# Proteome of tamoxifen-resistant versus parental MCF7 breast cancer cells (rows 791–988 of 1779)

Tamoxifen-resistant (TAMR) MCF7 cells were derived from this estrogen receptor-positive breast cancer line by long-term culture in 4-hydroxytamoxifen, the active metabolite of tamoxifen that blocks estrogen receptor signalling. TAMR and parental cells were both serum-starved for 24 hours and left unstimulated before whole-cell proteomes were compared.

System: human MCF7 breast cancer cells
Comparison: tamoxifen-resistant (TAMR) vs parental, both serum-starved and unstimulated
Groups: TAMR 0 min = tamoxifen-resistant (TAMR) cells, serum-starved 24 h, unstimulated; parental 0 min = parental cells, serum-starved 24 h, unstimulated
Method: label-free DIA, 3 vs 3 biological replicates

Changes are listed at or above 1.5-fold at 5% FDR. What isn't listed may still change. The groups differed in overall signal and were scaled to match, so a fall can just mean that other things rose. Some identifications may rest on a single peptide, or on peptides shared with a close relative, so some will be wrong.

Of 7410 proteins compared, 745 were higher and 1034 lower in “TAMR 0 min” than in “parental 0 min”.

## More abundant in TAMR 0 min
COX17 (Cytochrome c oxidase copper chaperone): 1.9-fold, q=0.05; SLC35B2 (Adenosine 3'-phospho 5'-phosphosulfate transporter 1): 1.8-fold, q=0.0009; CLIP1 (CAP-Gly domain-containing linker protein 1): 1.8-fold, q=0.0008; HSPE1 (10 kDa heat shock protein, mitochondrial): 1.8-fold, q=0.002; NTMT1 (N-terminal Xaa-Pro-Lys N-methyltransferase 1): 1.8-fold, q=0.0001; AGPAT1 (1-acyl-sn-glycerol-3-phosphate acyltransferase alpha): 1.8-fold, q=0.002; SFXN1 (Sideroflexin-1): 1.8-fold, q=0.0004; NEU1 (Sialidase-1): 1.8-fold, q=0.002; TAP1 (Antigen peptide transporter 1): 1.8-fold, q=0.005; GOLGA4 (Golgin subfamily A member 4): 1.8-fold, q=0.0005; ZYX (Zyxin): 1.8-fold, q=0.003; ASAP1 (Arf-GAP with SH3 domain, ANK repeat and PH domain-containing protein 1): 1.8-fold, q=0.0007; NOMO1 (BOS complex subunit NOMO1): 1.8-fold, q=0.02; PRC1 (Protein regulator of cytokinesis 1): 1.8-fold, q=0.001; NKAP (NF-kappa-B-activating protein): 1.8-fold, q=0.01; SLC25A4 (ADP/ATP translocase 1): 1.8-fold, q=0.0001; ADAM9 (Disintegrin and metalloproteinase domain-containing protein 9): 1.8-fold, q=0.008; WWC3 (Protein WWC3): 1.8-fold, q=0.0007; RIPK2 (Receptor-interacting serine/threonine-protein kinase 2): 1.8-fold, q=0.0006; PAK2 (Serine/threonine-protein kinase PAK 2): 1.8-fold, q=0.0005; QDPR (Dihydropteridine reductase): 1.8-fold, q=0.0003.
WWP2 (NEDD4-like E3 ubiquitin-protein ligase WWP2): 1.8-fold, q=0.0007; ENO1 (Alpha-enolase): 1.8-fold, q=0.0004; ACYP1 (Acylphosphatase-1): 1.8-fold, q=0.05; TJAP1 (Tight junction-associated protein 1): 1.8-fold, q=0.004; C6orf89 (Bombesin receptor-activated protein C6orf89): 1.8-fold, q=0.003; EMG1 (Ribosomal RNA small subunit methyltransferase NEP1): 1.8-fold, q=0.001; EXOG (Nuclease EXOG, mitochondrial): 1.8-fold, q=0.004; EEA1 (Early endosome antigen 1): 1.8-fold, q=0.0003; MT-ATP6 (ATP synthase F(0) complex subunit a): 1.8-fold, q=0.03; DYNLL2 (Dynein light chain 2, cytoplasmic): 1.8-fold, q=0.01; KLC4 (Kinesin light chain 4): 1.8-fold, q=0.0007; MAP2K1 (Dual specificity mitogen-activated protein kinase kinase 1): 1.8-fold, q=0.0008; LETMD1 (LETM1 domain-containing protein 1): 1.8-fold, q=0.003; DPP7 (Dipeptidyl peptidase 2): 1.8-fold, q=0.04; PLEKHF2 (Pleckstrin homology domain-containing family F member 2): 1.8-fold, q=0.0005; JPH1 (Junctophilin-1): 1.8-fold, q=0.007; DOCK9 (Dedicator of cytokinesis protein 9): 1.8-fold, q=0.01; TOP2A (DNA topoisomerase 2-alpha): 1.8-fold, q=0.003; HMGN4 (High mobility group nucleosome-binding domain-containing protein 4): 1.8-fold, q=0.03; MICOS10 (MICOS complex subunit MIC10): 1.8-fold, q=0.002; TFB2M (Dimethyladenosine transferase 2, mitochondrial): 1.8-fold, q=0.0004.
FAM241A (Uncharacterized protein FAM241A): 1.8-fold, q=0.002; PTGES2 (Prostaglandin E synthase 2): 1.8-fold, q=0.0003; ATP6AP2 (Renin receptor): 1.8-fold, q=0.0002; SLBP (Histone RNA hairpin-binding protein): 1.8-fold, q=0.0009; C6orf136 (Uncharacterized protein C6orf136): 1.8-fold, q=0.01; PPIL1 (Peptidyl-prolyl cis-trans isomerase-like 1): 1.8-fold, q=0.0005; NAXD (ATP-dependent (S)-NAD(P)H-hydrate dehydratase): 1.8-fold, q=0.001; MTMR1 (Phosphatidylinositol-3-phosphate phosphatase MTMR1): 1.8-fold, q=0.0003; CIAPIN1 (Anamorsin): 1.8-fold, q=0.0002; DKC1 (H/ACA ribonucleoprotein complex subunit DKC1): 1.8-fold, q=0.001; SCPEP1 (Retinoid-inducible serine carboxypeptidase): 1.8-fold, q=0.0007; ENTR1 (Endosome-associated-trafficking regulator 1): 1.8-fold, q=0.006; ARHGAP18 (Rho GTPase-activating protein 18): 1.8-fold, q=0.005; ATP5F1E/ATP5F1EP2 (ATP synthase F(1) complex subunit epsilon, mitochondrial): 1.8-fold, q=0.0008; MRRF (Ribosome-recycling factor, mitochondrial): 1.8-fold, q=0.0005; HSPD1 (60 kDa heat shock protein, mitochondrial): 1.8-fold, q=0.002; KIF23 (Kinesin-like protein KIF23): 1.8-fold, q=0.002; DCAKD (Dephospho-CoA kinase domain-containing protein): 1.8-fold, q=0.004; UBE2V2 (Ubiquitin-conjugating enzyme E2 variant 2): 1.8-fold, q=0.002; DOLPP1 (Dolichyldiphosphatase 1): 1.8-fold, q=0.01; CYC1 (Cytochrome c1, heme protein, mitochondrial): 1.8-fold, q=0.0002.
PIAS1 (E3 SUMO-protein ligase PIAS1): 1.8-fold, q=0.01; KIF20A (Kinesin-like protein KIF20A): 1.8-fold, q=0.01; ATP5PB (ATP synthase peripheral stalk subunit b, mitochondrial): 1.8-fold, q=0.001; BAD (Bcl2-associated agonist of cell death): 1.8-fold, q=0.0006; NPTN (Neuroplastin): 1.8-fold, q=0.0009; TXNDC5 (Thioredoxin domain-containing protein 5): 1.8-fold, q=0.0002; IDH3G (Isocitrate dehydrogenase [NAD] subunit gamma, mitochondrial): 1.8-fold, q=0.0005; H1-5 (Histone H1.5): 1.8-fold, q=0.004; INPP5A (Inositol polyphosphate-5-phosphatase A): 1.8-fold, q=0.02; MDC1 (Mediator of DNA damage checkpoint protein 1): 1.8-fold, q=0.001; GALNT14 (Polypeptide N-acetylgalactosaminyltransferase 14): 1.8-fold, q=0.002; MMUT (Methylmalonyl-CoA mutase, mitochondrial): 1.8-fold, q=0.0008; ARHGAP27 (Rho GTPase-activating protein 27): 1.7-fold, q=0.001; COBLL1 (Cordon-bleu protein-like 1): 1.7-fold, q=0.001; PDCD6 (Programmed cell death protein 6): 1.7-fold, q=0.0006; ACSF2 (Medium-chain acyl-CoA ligase ACSF2, mitochondrial): 1.7-fold, q=0.005; HDHD3 (Haloacid dehalogenase-like hydrolase domain-containing protein 3): 1.7-fold, q=0.0007; SLC35A2 (UDP-galactose translocator): 1.7-fold, q=0.02; DUSP3 (Dual specificity protein phosphatase 3): 1.7-fold, q=0.001; CCDC86 (Coiled-coil domain-containing protein 86): 1.7-fold, q=0.001; GRPEL1 (GrpE protein homolog 1, mitochondrial): 1.7-fold, q=0.0004.
ETFA (Electron transfer flavoprotein subunit alpha, mitochondrial): 1.7-fold, q=0.0005; PLA2G15 (Lysosomal phospholipase A and acyltransferase): 1.7-fold, q=0.002; CLTB (Clathrin light chain B): 1.7-fold, q=0.0003; STX12 (Syntaxin-12): 1.7-fold, q=0.001; TMEM165 (Putative divalent cation/proton antiporter TMEM165): 1.7-fold, q=0.0008; ALAS1 (5-aminolevulinate synthase, non-specific, mitochondrial): 1.7-fold, q=0.03; ZDHHC18 (Palmitoyltransferase ZDHHC18): 1.7-fold, q=0.008; BLTP3A (Bridge-like lipid transfer protein family member 3A): 1.7-fold, q=0.001; MAP7 (Ensconsin): 1.7-fold, q=0.002; EMD (Emerin): 1.7-fold, q=0.003; FXYD3 (FXYD domain-containing ion transport regulator 3): 1.7-fold, q=0.002; UBL4A (Ubiquitin-like protein 4A): 1.7-fold, q=0.0004; ATP5PO (ATP synthase peripheral stalk subunit OSCP, mitochondrial): 1.7-fold, q=0.0002; PGRMC2 (Membrane-associated progesterone receptor component 2): 1.7-fold, q=0.009; VCL (Vinculin): 1.7-fold, q=0.0005.

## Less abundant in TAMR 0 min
MARCHF5 (E3 ubiquitin-protein ligase MARCHF5): 2.2-fold, q=0.001; JMJD1C (Probable JmjC domain-containing histone demethylation protein 2C): 2.2-fold, q=0.002; FAIM (Fas apoptotic inhibitory molecule 1): 2.2-fold, q=0.0004; PYGL (Glycogen phosphorylase, liver form): 2.2-fold, q=0.02; MSMO1 (Methylsterol monooxygenase 1): 2.2-fold, q=0.02; NUF2 (Kinetochore protein Nuf2): 2.2-fold, q=0.0004; CYTH2 (Cytohesin-2): 2.2-fold, q=0.009; SPMAP2 (Sperm microtubule associated protein 2): 2.1-fold, q=0.02; FRA10AC1 (Protein FRA10AC1): 2.1-fold, q=0.003; ZFAND6 (AN1-type zinc finger protein 6): 2.1-fold, q=0.0003; HPS5 (BLOC-2 complex member HPS5): 2.1-fold, q=0.009; TMX4 (Thioredoxin-related transmembrane protein 4): 2.1-fold, q=7e-05; SSBP3 (Single-stranded DNA-binding protein 3): 2.1-fold, q=0.02; TMEM106B (Transmembrane protein 106B): 2.1-fold, q=0.01; MIF4GD (MIF4G domain-containing protein): 2.1-fold, q=0.001; TRIM3 (Tripartite motif-containing protein 3): 2.1-fold, q=0.0006; MBD4 (Methyl-CpG-binding domain protein 4): 2.1-fold, q=0.002; SYTL1 (Synaptotagmin-like protein 1): 2.1-fold, q=0.001; FUT11 (GDP-fucose protein O-fucosyltransferase 4): 2.1-fold, q=0.002; TTC27 (Tetratricopeptide repeat protein 27): 2.1-fold, q=0.001; ADAM17 (Disintegrin and metalloproteinase domain-containing protein 17): 2.1-fold, q=0.0008; KHK (Ketohexokinase): 2.1-fold, q=0.003; HPCAL1 (Hippocalcin-like protein 1): 2.1-fold, q=0.0001; ST14 (Suppressor of tumorigenicity 14 protein): 2.1-fold, q=0.001; FBXO11 (F-box only protein 11): 2.1-fold, q=0.02; EPB41L2 (Band 4.1-like protein 2): 2.1-fold, q=0.0004; URI1 (Unconventional prefoldin RPB5 interactor 1): 2.1-fold, q=0.0004; RMI2 (RecQ-mediated genome instability protein 2): 2.1-fold, q=0.01; SNF8 (Vacuolar-sorting protein SNF8): 2.1-fold, q=0.0002.
CMIP (C-Maf-inducing protein): 2.1-fold, q=0.002; RTCA (RNA 3'-terminal phosphate cyclase): 2.1-fold, q=0.0003; C6orf132 (Uncharacterized protein C6orf132): 2.1-fold, q=0.001; TUBB2A (Tubulin beta-2A chain): 2.1-fold, q=0.0004; SEMA4B (Semaphorin-4B): 2.1-fold, q=0.0004; ENPP5 (Ectonucleotide pyrophosphatase/phosphodiesterase family member 5): 2.1-fold, q=0.008; FAM117B (Protein FAM117B): 2.1-fold, q=0.002; CRABP2 (Cellular retinoic acid-binding protein 2): 2.1-fold, q=0.001; AGRN (Agrin): 2.1-fold, q=0.003; TELO2 (Telomere length regulation protein TEL2 homolog): 2.1-fold, q=0.0005; ATG101 (Autophagy-related protein 101): 2.1-fold, q=0.02; TCIRG1 (V-type proton ATPase 116 kDa subunit a 3): 2.1-fold, q=0.0004; CABLES1 (CDK5 and ABL1 enzyme substrate 1): 2.1-fold, q=0.007; STK11 (Serine/threonine-protein kinase STK11): 2.1-fold, q=0.003; PNPLA2 (Patatin-like phospholipase domain-containing protein 2): 2.1-fold, q=0.01; SCNM1 (Sodium channel modifier 1): 2.1-fold, q=0.01; AKAP11 (A-kinase anchor protein 11): 2.1-fold, q=0.001; BNIP3 (BCL2/adenovirus E1B 19 kDa protein-interacting protein 3): 2.1-fold, q=0.02; NADSYN1 (Glutamine-dependent NAD(+) synthetase): 2.1-fold, q=9e-05; ATF2 (Cyclic AMP-dependent transcription factor ATF-2): 2.1-fold, q=0.003; BOLA1 (BolA-like protein 1): 2.1-fold, q=0.001; IPO8 (Importin-8): 2.1-fold, q=0.0004; NUMBL (Numb-like protein): 2.1-fold, q=0.0002; TMEM120A (Transmembrane protein 120A): 2.1-fold, q=0.001; RETSAT (All-trans-retinol 13,14-reductase): 2.1-fold, q=0.0005; RNF167 (E3 ubiquitin-protein ligase RNF167): 2.1-fold, q=0.005; AP1G2 (AP-1 complex subunit gamma-like 2): 2.1-fold, q=0.0004; PRXL2C (Peroxiredoxin-like 2C): 2.1-fold, q=0.02; UXT (Protein UXT): 2-fold, q=0.0004.
MLKL (Mixed lineage kinase domain-like protein): 2-fold, q=0.0001; MEAK7 (MTOR-associated protein MEAK7): 2-fold, q=0.0001; APPBP2 (Amyloid protein-binding protein 2): 2-fold, q=0.008; TMT1B (Thiol S-methyltransferase TMT1B): 2-fold, q=0.0007; CUEDC2 (CUE domain-containing protein 2): 2-fold, q=0.001; NR3C1 (Glucocorticoid receptor): 2-fold, q=0.0008; TSPAN6 (Tetraspanin-6): 2-fold, q=0.006; GPN1 (GPN-loop GTPase 1): 2-fold, q=0.0006; MPDZ (Multiple PDZ domain protein): 2-fold, q=0.0009; DSP (Desmoplakin): 2-fold, q=0.0004; GRHL1 (Grainyhead-like protein 1 homolog): 2-fold, q=0.001; TNRC6C (Trinucleotide repeat-containing gene 6C protein): 2-fold, q=0.006; IFT56 (Intraflagellar transport protein 56): 2-fold, q=0.003; DGKZ (Diacylglycerol kinase zeta): 2-fold, q=0.0002; SAPCD2 (Suppressor APC domain-containing protein 2): 2-fold, q=0.001; SIKE1 (Suppressor of IKBKE 1): 2-fold, q=0.0005; HAUS1 (HAUS augmin-like complex subunit 1): 2-fold, q=0.0007; TLN2 (Talin-2): 2-fold, q=0.002; MREG (Melanoregulin): 2-fold, q=0.0003; SNX33 (Sorting nexin-33): 2-fold, q=0.002; CASP8 (Caspase-8): 2-fold, q=0.0002; DHX32 (Putative pre-mRNA-splicing factor ATP-dependent RNA helicase DHX32): 2-fold, q=0.0007; GLUD2 (Glutamate dehydrogenase 2, mitochondrial): 2-fold, q=0.007; PGM1 (Phosphoglucomutase-1): 2-fold, q=0.0006; CEP97 (Centrosomal protein of 97 kDa): 2-fold, q=0.0003; P4HA2 (Prolyl 4-hydroxylase subunit alpha-2): 2-fold, q=0.0005; ELF2 (ETS-related transcription factor Elf-2): 2-fold, q=0.0004; KRT8 (Keratin, type II cytoskeletal 8): 2-fold, q=0.0005; HS1BP3 (HCLS1-binding protein 3): 2-fold, q=0.0005.
VRK2 (Serine/threonine-protein kinase VRK2): 2-fold, q=0.005; PPP2R3A (Serine/threonine-protein phosphatase 2A regulatory subunit B'' subunit alpha): 2-fold, q=0.008; EPS8L1 (Epidermal growth factor receptor kinase substrate 8-like protein 1): 2-fold, q=0.0007; RXRA (Retinoic acid receptor RXR-alpha): 2-fold, q=0.003; NT5DC3 (5'-nucleotidase domain-containing protein 3): 2-fold, q=0.0002; TTC39C (Tetratricopeptide repeat protein 39C): 2-fold, q=0.0007; LRRC14 (Leucine-rich repeat-containing protein 14): 2-fold, q=0.05; FANCI (Fanconi anemia group I protein): 2-fold, q=0.0004; GGCX (Vitamin K-dependent gamma-carboxylase): 2-fold, q=0.002; MTG1 (Mitochondrial ribosome-associated GTPase 1): 2-fold, q=0.0008; PTPRK (Receptor-type tyrosine-protein phosphatase kappa): 2-fold, q=0.0008; TXNDC15 (Thioredoxin domain-containing protein 15): 2-fold, q=0.001.